Homo sapiens CLUH, Clustered mitochondria protein homolog (entries 1 to 295 of 885)

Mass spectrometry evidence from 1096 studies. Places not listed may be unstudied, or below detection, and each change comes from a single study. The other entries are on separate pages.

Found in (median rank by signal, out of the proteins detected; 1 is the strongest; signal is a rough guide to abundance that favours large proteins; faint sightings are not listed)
- cultured breast cell line  #160 of 6900 (1 study)
- RC-K8 cells  #230 of 7800 (1 study)
- GSC456 glioblastoma stem cells  #220 of 7000 (1 study)
- OCI-Ly1 cells  #300 of 7900 (1 study)
- KBM-7 cells  #310 of 7500 (1 study)
- UM-UC-3 cells  #260 of 4100 (2 studies, 210 to 310)
- GP2d cells  #340 of 6200 (1 study)
- HCCLM3 cells  #340 of 5800 (1 study)
- A549-hACE2 cells (Homo sapiens with Severe acute respiratory syndrome coronavirus 2)  #380 of 6700 (1 study)
- A549-hACE2 cells  #400 of 6700 (1 study)
- SNU-C5 cells (Homo sapiens with Escherichia coli)  #460 of 9100 (1 study)
- JJN-3 cells  #460 of 8400 (1 study)
- LS180 cells  #540 of 11000 (1 study)
- AGS cells  #380 of 5300 (3 studies, 320 to 1100)
- SNU-C5 cells  #470 of 8000 (1 study)
- osteosarcoma cells  #470 of 7100 (1 study)
- LM2 cells  #480 of 7400 (1 study)
- bladder cancer cell lines  #400 of 4900 (1 study)
- 293T cells (Homo sapiens with Severe acute respiratory syndrome coronavirus 2)  #500 of 7600 (1 study)
- A549 cells (Homo sapiens with Human adenovirus C serotype 5)  #440 of 5600 (1 study)
- LNCaP AI cells  #480 of 6700 (1 study)
- SCC13 cells  #400 of 4400 (1 study)
- 1321N1 cells  #630 of 11000 (1 study)
- U1 cells (Homo sapiens with Human immunodeficiency virus 1)  #500 of 6400 (1 study)
- NALM-6 cells  #560 of 8100 (1 study)
- HUVEC-CS cells  #480 of 5900 (1 study)
- RKO cells  #480 of 5600 (8 studies, middle half 420 to 580)
- OECM-1 cells  #530 of 6700 (1 study)
- RERF-LC-KJ cells  #380 of 3300 (1 study)
- 143B cells  #450 of 4500 (1 study)
- MCF7 and T47D cells  #610 of 7400 (1 study)
- tumor pericytes  #530 of 5600 (1 study)
- A1847 cells  #470 of 4400 (1 study)
- SW1463 cells  #680 of 8600 (1 study)
- MEL202 R625G-DEG cells  #650 of 7900 (1 study)
- MDA-MB-231-LM2 cells  #550 of 5600 (1 study)
- ovarian clear cell carcinoma cells  #580 of 6100 (1 study)
- lymphoma cell lines  #730 of 9100 (1 study)
- T2 cells  #530 of 4700 (1 study)
- NCI-H929 cells  #720 of 8500 (1 study)
- giant cell tumor of bone cells  #660 of 7000 (1 study)
- naive pluripotent stem cells  #520 of 4300 (1 study)
- D283 Med cells  #780 of 9600 (1 study)
- intrahepatic cholangiocarcinoma cell lines  #420 of 2700 (1 study)
- UT-7 cells  #620 of 5900 (1 study)
- SIG-M5 cells  #630 of 5800 (1 study)
- MNT-1 cells  #630 of 5800 (2 studies, 520 to 740)
- mammary epithelial and breast cancer cell lines  #550 of 4300 (1 study)
- Caco-2 cells (Homo sapiens with Severe acute respiratory syndrome coronavirus 2)  #610 of 5100 (4 studies, 390 to 860)
- SW480 and SW620 cells  #530 of 3700 (1 study)
- SD-1 cells  #670 of 5700 (1 study)
- MDA-MB-468 cells  #660 of 5600 (5 studies, 540 to 1200)
- A549 cells (Homo sapiens with Influenza B virus)  #660 of 5300 (1 study)
- H1792 cells  #490 of 2900 (1 study)
- Huh1 cells  #700 of 5900 (2 studies, 340 to 1100)
- cancer cell lines  #770 of 6900 (2 studies, 410 to 1100)
- LS1034 cells  #840 of 7900 (1 study)
- BLM cells  #840 of 7700 (1 study)
- HEL92.1.7 cells  #730 of 5800 (1 study)
- embryoid bodies  #820 of 7200 (1 study)
- hepatic progenitor cells  #560 of 3400 (1 study)
- WM239A cells  #820 of 7200 (1 study)
- Huh7 cells (Homo sapiens with Severe acute respiratory syndrome coronavirus 2)  #750 of 5900 (2 studies, 600 to 900)
- UMRC-2 cells  #480 of 2400 (1 study)
- epithelial cells  #530 of 2900 (1 study)
- Huh7 cells (Homo sapiens with MERS coronavirus)  #830 of 6900 (1 study)
- Flp-In T-REx 293 cells  #920 of 8300 (1 study)
- A549-ACE2 cells (Homo sapiens with Severe acute respiratory syndrome coronavirus 2)  #760 of 5700 (3 studies, 420 to 1400)
- renal proximal tubular epithelial cells (Homo sapiens with BK polyomavirus)  #880 of 7500 (1 study)
- TIG-3 cells  #840 of 6700 (1 study)
- 1BR3-hTERT cells  #880 of 7400 (1 study)
- OCI-AML5 cells  #790 of 5900 (1 study)
- A549-ACE2 cells  #780 of 5700 (3 studies, 460 to 1300)
- OCI-AML2 cells  #760 of 5200 (2 studies, 650 to 870)
- iPSC-derived astrocytes  #870 of 6900 (2 studies, 780 to 970)
- Caco-2 cells  #730 of 4900 (6 studies, 400 to 1500)
- RS4;11 cells  #800 of 5800 (1 study)
- A673 cells  #810 of 5900 (2 studies, 540 to 1100)
- PL-21 cells  #800 of 5700 (1 study)
- CHP-212 cells  #460 of 1900 (1 study)
- SCaBER cells  #790 of 5400 (1 study)
- kidney tubular epithelial cells  #1000 of 9200 (1 study)
- U937 cells  #790 of 5400 (6 studies, 360 to 1100)
- renal proximal tubular epithelial cells  #940 of 7500 (1 study)
- Huh7 cells (Homo sapiens with SARS coronavirus)  #870 of 6500 (1 study)
- Mast97 cells  #1000 of 8700 (1 study)
- cervical squamous cell carcinoma cells  #870 of 6300 (1 study)
- HAP1 cells  #920 of 7100 (11 studies, middle half 400 to 1100)
- HFFF2 cells (Homo sapiens with Human betaherpesvirus 5)  #910 of 6800 (1 study)
- HCT116 cells  #810 of 5400 (32 studies, middle half 560 to 1100)
- UPMD2 cells  #630 of 3200 (1 study)
- NCI-H23 cells  #830 of 5400 (2 studies, 570 to 1100)
- fibroblasts (Homo sapiens with human cytomegalovirus)  #920 of 6600 (1 study)
- MIA PaCa-2 cells  #820 of 5200 (11 studies, middle half 590 to 990)
- PLB-985 cells  #900 of 5900 (1 study)
- EOL-1 cells  #900 of 5900 (1 study)
- trophectoderm-like cells  #1100 of 8600 (1 study)
- foreskin fibroblasts  #1000 of 7200 (1 study)
- OCI-AML3 cells  #780 of 4300 (3 studies, 660 to 1600)
- MM6 cells  #920 of 5900 (1 study)
- SET-2 cells  #920 of 5900 (1 study)
- low-grade serous ovarian cancer cells  #710 of 3400 (1 study)
- 92-1 cells  #660 of 2900 (1 study)
- A549 cells  #960 of 6300 (26 studies, middle half 670 to 1400)
- LS174T cells  #840 of 4700 (2 studies, 380 to 1300)
- JSQ-3 cells  #700 of 3300 (1 study)
- pancreatic stellate cells  #800 of 4200 (1 study)
- LUHMES cells  #850 of 4700 (2 studies, 640 to 1100)
- kidney tubulointerstitium  #1000 of 6800 (1 study)
- NCI-H1975 cells  #930 of 5500 (2 studies, 840 to 1000)
- LNCaP cells  #970 of 6000 (7 studies, 370 to 1500)
- colon organoids  #920 of 5400 (2 studies, 310 to 1500)
- BT-549 cells  #970 of 5900 (4 studies, 420 to 1400)
- HBEC3-KT cells  #860 of 4600 (1 study)
- lymphoblastoid cells  #760 of 3600 (2 studies, 610 to 910)
- NB1 cells  #1200 of 8300 (2 studies, 480 to 1800)
- A431/CCKBR cells  #760 of 3500 (1 study)
- cultured adipocytes  #990 of 6000 (1 study)
- Patu-T cells  #670 of 2800 (1 study)
- SW48 cells  #750 of 3400 (1 study)
- EGI-1 cells  #980 of 5800 (1 study)
- WM-266-4 cells  #640 of 2500 (1 study)
- THP-1 cells (Homo sapiens with Semliki Forest virus)  #910 of 4900 (1 study)
- urothelial cells (Homo sapiens with BK polyomavirus)  #1100 of 7500 (1 study)
- KCNR cells  #1200 of 8700 (1 study)
- SUM159PT cells  #980 of 5600 (5 studies, 560 to 1800)
- SQ20B cells  #740 of 3200 (1 study)
- 293T cells  #960 of 5400 (2 studies, 520 to 1400)
- Ewing sarcoma xenograft tumors (Homo sapiens with Mus musculus)  #980 of 5600 (1 study)
- KG-1 cells  #1000 of 6000 (1 study)
- PSN1 cells  #1200 of 8900 (1 study)
- cultured cancer cells  #1200 of 8300 (1 study)
- ACHN cells  #780 of 3400 (1 study)
- hESC-derived organoids  #1100 of 7200 (1 study)
- Mono-Mac-6 cells  #1000 of 6000 (1 study)
- KYSE-270 cells  #1200 of 8300 (1 study)
- JeKo-1 cells  #1000 of 5500 (1 study)
- MAST109 cells  #1300 of 8700 (1 study)
- dermal microvascular endothelial cells  #1100 of 6700 (2 studies, 660 to 1600)
- SW480 cells  #1100 of 6700 (8 studies, middle half 810 to 1400)
- urothelial cells  #1200 of 7500 (1 study)
- SK-MEL-2 cells  #1100 of 6600 (1 study)
- N/TERT keratinocytes  #940 of 4700 (1 study)
- A549 cells (Homo sapiens with Influenza A virus)  #1300 of 8600 (3 studies, 790 to 1400)
- WPMY-1 cells  #760 of 3100 (1 study)
- BT-474 cells  #1100 of 5800 (4 studies, 390 to 1400)
- hematopoietic stem cells  #820 of 3500 (1 study)
- liver spheroids  #1100 of 5900 (1 study)
- T-REx-293 cells  #1200 of 7100 (2 studies, 830 to 1500)
- HK-2 cells (Homo sapiens with Severe acute respiratory syndrome coronavirus 2)  #920 of 4300 (1 study)
- KM12L4a cells  #1100 of 5600 (1 study)
- kidney tubules  #1000 of 5000 (1 study)
- trophoblast stem cells  #1000 of 5200 (2 studies, 820 to 1200)
- hepatocyte-like cells  #810 of 3300 (1 study)
- osteoblasts  #1200 of 7100 (1 study)
- A375 cells  #1100 of 6000 (13 studies, middle half 730 to 1500)
- Ramos cells  #970 of 4500 (5 studies, 830 to 1500)
- ML-2 cells  #1100 of 5800 (1 study)
- HEK293 Flp-In cells  #1300 of 8400 (1 study)
- U251 cells  #1100 of 5400 (3 studies, 970 to 1400)
- HL-60 cells  #980 of 4600 (6 studies, 420 to 1500)
- SKM-1 cells  #1100 of 6000 (1 study)
- SW620 cells  #1000 of 5000 (6 studies, 550 to 1300)
- SK-BR-3 cells  #1100 of 5600 (3 studies, 210 to 1400)
- OV81.2 cells  #1200 of 7200 (1 study)
- pluripotent stem cells  #1100 of 5600 (1 study)
- SCC61 cells  #840 of 3300 (1 study)
- H9 embryonic stem cells  #990 of 4600 (1 study)
- stem cell-derived cerebral organoids  #1100 of 5600 (1 study)
- HPDE cells  #750 of 2500 (1 study)
- white matter  #1200 of 6900 (1 study)
- A-498 cells  #1100 of 5300 (2 studies, 1000 to 1200)
- kidney cortex  #1200 of 6200 (1 study)
- K562 cells  #1200 of 6000 (22 studies, middle half 750 to 1400)
- HEK293 cells  #1200 of 6000 (46 studies, middle half 860 to 1700)
- induced pluripotent stem cells  #1300 of 7200 (19 studies, middle half 790 to 1500)
- A2780 cells  #1300 of 7300 (3 studies, 890 to 1300)
- gastric cancer cell lines  #1300 of 7500 (1 study)
- C-33 A cells  #560 of 1400 (1 study)
- HEK293T cells  #1100 of 5400 (44 studies, middle half 830 to 1700)
- ChiPS4 cells  #940 of 3900 (1 study)
- MCF7-TR cells  #860 of 3100 (1 study)
- EA.hy926 cells  #1400 of 7900 (2 studies, 1300 to 1400)
- U2OS cells  #1100 of 5400 (17 studies, middle half 810 to 1600)
- SiHa cells (Homo sapiens with Human papillomavirus type 16)  #960 of 3900 (1 study)
- Kasumi-1 cells  #1000 of 4500 (3 studies, 720 to 1300)
- THP-1 macrophages (Homo sapiens with Vaccinia virus)  #1300 of 7200 (1 study)
- Panc-1 cells  #1300 of 6600 (5 studies, 900 to 2200)
- HaCaT cells (Homo sapiens with Human alphaherpesvirus 1)  #1200 of 5800 (1 study)
- GAMG cells  #1300 of 7000 (2 studies, 1000 to 1600)
- UPMM2 cells  #850 of 3000 (1 study)
- fibroblasts (Homo sapiens with Human betaherpesvirus 5)  #1300 of 6900 (1 study)
- HT-29 cells  #1300 of 7100 (6 studies, 500 to 2000)
- LPS141 cells  #1300 of 6600 (1 study)
- SK-MEL-28 cells  #1300 of 7000 (2 studies, 980 to 1600)
- Hep3B2.1-7 cells  #1300 of 6600 (1 study)
- K029A cells  #1300 of 6600 (1 study)
- DLD-1 cells  #1100 of 4600 (7 studies, 520 to 1900)
- HT-1080 cells  #1100 of 5000 (5 studies, 830 to 2300)
- 22Rv1 cells  #1100 of 5100 (8 studies, middle half 950 to 1500)
- OVCAR-8 cells  #1200 of 6000 (3 studies, 280 to 1300)
- Burkitt lymphoma tumor  #1100 of 4900 (1 study)
- AC16 cells  #1300 of 6500 (2 studies, 1000 to 1600)
- NCI-H292 cells  #730 of 2000 (1 study)
- SK-MEL-147 cells  #1500 of 8000 (1 study)
- H1299 cells  #1400 of 7300 (3 studies, 770 to 1800)
- MUTZ-3 cells  #1100 of 4200 (1 study)
- SK-N-BE(2) cells (Homo sapiens with Human alphaherpesvirus 3)  #1200 of 5600 (1 study)
- T-ALL cells  #1100 of 4800 (2 studies, 920 to 1400)
- HepAD38 cells  #1100 of 4400 (1 study)
- KG-1a cells  #1300 of 6000 (1 study)
- HEK293A cells  #1100 of 4400 (1 study)
- HPNE cells  #1200 of 4900 (1 study)
- NCI-H1650 cells  #970 of 3300 (1 study)
- heart left ventricle  #1200 of 5500 (3 studies, 680 to 1300)
- HSC-6 cells  #960 of 3200 (1 study)
- BT-20 cells  #1300 of 6000 (2 studies, 1000 to 1600)
- SEM cells  #1500 of 8100 (1 study)
- MFM223 and MDA-MB-231 cells  #1400 of 6900 (1 study)
- MDA-MB-231 cells  #1200 of 4700 (33 studies, middle half 850 to 1800)
- MOLM-13 cells  #1200 of 4800 (4 studies, 860 to 1400)
- MCF-7 cells  #1200 of 4600 (30 studies, middle half 800 to 1500)
- Jurkat cells  #1400 of 6500 (15 studies, middle half 1200 to 2100)
- AsPC-1 cells  #1300 of 5300 (2 studies, 1000 to 1500)
- A549 cells (Homo sapiens with Severe acute respiratory syndrome coronavirus 2)  #1100 of 4100 (4 studies, 550 to 1700)
- organotypic epidermis  #1400 of 6700 (1 study)
- A549-ACE2 cells (Homo sapiens with Severe acute respiratory syndrome-related coronavirus)  #1300 of 5700 (1 study)
- HD-MB03 cells  #1200 of 4300 (2 studies, 970 to 1300)
- imBMEP-A cells  #1000 of 3500 (1 study)
- LP-1 cells  #1600 of 8100 (1 study)
- ME-1 cells  #1300 of 5800 (1 study)
- liver  #1200 of 4700 (19 studies, middle half 1200 to 1900)
- H4 neuroglioma cells  #1000 of 3500 (1 study)
- SUIT-2.028 cells  #750 of 1700 (1 study)
- iPSC-derived myoblasts  #1400 of 5700 (1 study)
- HepG2 cells  #1400 of 5800 (21 studies, middle half 1200 to 1800)
- A431 cells  #1400 of 6200 (4 studies, 1100 to 1900)
- skeletal muscle fibers  #880 of 2400 (5 studies, 110 to 1200)
- MV4-11 cells  #1400 of 6300 (6 studies, 950 to 2200)
- SW1990 cells  #1500 of 7000 (1 study)
- Calu-3 cells (Homo sapiens with Severe acute respiratory syndrome coronavirus 2)  #1600 of 7400 (4 studies, 770 to 2100)
- U-87 MG cells  #1300 of 5200 (4 studies, 770 to 1800)
- HEK293T cells (Homo sapiens with Human immunodeficiency virus 2)  #520 of 810 (1 study)
- DU145 cells  #1400 of 6200 (2 studies, 1100 to 1800)
- LM3 cells  #1300 of 5300 (1 study)
- SK-MEL-239 cells  #1300 of 4700 (1 study)
- Huh7 cells  #1500 of 7000 (12 studies, middle half 740 to 2300)
- HEK293T cells (Homo sapiens with Human immunodeficiency virus 1)  #550 of 880 (1 study)
- VCaP cells  #1500 of 6300 (2 studies, 1200 to 1700)
- H441 cells  #1600 of 7600 (3 studies, 1200 to 1900)
- PC-3 and PC-3M cells  #950 of 2600 (1 study)
- NUGC cells  #880 of 2200 (1 study)
- Flp-In 293 cells  #1600 of 7700 (1 study)
- MD55A3 cells  #1600 of 7700 (1 study)
- SNU-423 cells  #1500 of 6600 (1 study)
- HEL cells  #1400 of 5500 (1 study)
- SKOV3-IP1 cells  #1500 of 6300 (1 study)
- JHOC-5 cells  #1600 of 6900 (2 studies, 1300 to 1800)
- UPMM3 cells  #1100 of 3200 (1 study)
- bronchial epithelial cells  #1400 of 5500 (1 study)
- mesenchymal stem cells  #1600 of 6900 (2 studies, 1100 to 2000)
- prefrontal cortex  #1800 of 8500 (1 study)
- H1944 cells  #990 of 2700 (1 study)
- NCH82 cells  #980 of 2600 (1 study)
- ACH-3P cells  #980 of 2600 (1 study)
- ES-2 cells  #1300 of 4800 (1 study)
- KMS-34 cells  #1300 of 4700 (1 study)
- MEG-01 cells  #1600 of 7300 (2 studies, 1100 to 2200)
- brain microvascular endothelial cells  #1300 of 4900 (5 studies, 980 to 2000)
- colon cancer cells  #1500 of 6100 (1 study)
- MO3.13 cells  #1100 of 3200 (1 study)
- KM12 cells  #1400 of 5500 (2 studies, 1300 to 1600)
- glioma stem cells  #1600 of 7000 (3 studies, 640 to 1900)
- MelJuSo cells  #1400 of 5000 (2 studies, 1100 to 1700)
- HPAF-II cells  #1400 of 4900 (1 study)
- SU.86.86 cells  #1700 of 7900 (1 study)
- OE33 cells  #1300 of 4600 (2 studies, 1000 to 1600)
- cholangiocytes  #1700 of 7500 (1 study)
- exocrine pancreas parenchyma  #1500 of 5900 (1 study)
- primary hepatocytes  #1500 of 5400 (2 studies, 1200 to 1700)
- CD8+ T cells  #1100 of 2900 (1 study)
- bone marrow mesenchymal stem cells  #1500 of 5500 (2 studies, 680 to 2300)
- bronchial epithelial cells (Homo sapiens with Severe acute respiratory syndrome-related coronavirus)  #1500 of 5400 (1 study)
- RCC4 cells  #1600 of 6300 (1 study)
- NCM460 cells  #730 of 1300 (1 study)
- QH cells  #1200 of 3500 (1 study)
- SeAx cells  #1200 of 3500 (1 study)
- THP-1 cells  #1400 of 5100 (15 studies, middle half 860 to 2200)
- LX-2 cells  #1700 of 7300 (2 studies, 1300 to 2100)
- PC-3 cells  #1500 of 5800 (10 studies, middle half 1300 to 1900)
- intestine  #1000 of 2600 (1 study)
- AC16 cells (Homo sapiens with Severe acute respiratory syndrome coronavirus 2)  #1300 of 4400 (1 study)
- metastatic pancreatic ductal adenocarcinoma tumor  #1700 of 7000 (1 study)
- dermal fibroblasts  #1600 of 5800 (5 studies, 1200 to 3200)
- MKN cells  #960 of 2200 (1 study)